# EFEMP1 (EGF containing fibulin extracellular matrix protein 1) in Callithrix jacchus

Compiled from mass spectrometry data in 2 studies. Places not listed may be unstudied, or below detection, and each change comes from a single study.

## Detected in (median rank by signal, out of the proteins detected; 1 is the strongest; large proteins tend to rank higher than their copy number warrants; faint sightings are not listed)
• testis: #560 of 2500 (1 study)
• testicular peritubular cells: #780 of 2200 (1 study)

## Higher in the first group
• immortalized marmoset testicular peritubular cells (iMKTPC) in culture | bleomycin (25 µg/ml, 24 h, analysed after 10 days) vs DMSO vehicle | 2-fold (n=4)